# OJ1754_E06.16 (Ethylene-responsive small GTP-binding protein) in Oryza sativa

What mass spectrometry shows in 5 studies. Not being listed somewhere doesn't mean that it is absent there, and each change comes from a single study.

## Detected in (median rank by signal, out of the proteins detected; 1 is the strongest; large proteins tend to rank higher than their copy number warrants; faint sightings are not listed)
- seed	#540 of 6000 (1 study)
- seedling	#800 of 4200 (1 study)
- leaf	#2600 of 7700 (4 studies, 650 to 6300)

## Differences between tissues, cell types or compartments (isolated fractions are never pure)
- seed vs leaf [Oryza sativa]: 1.6-fold higher (n=3)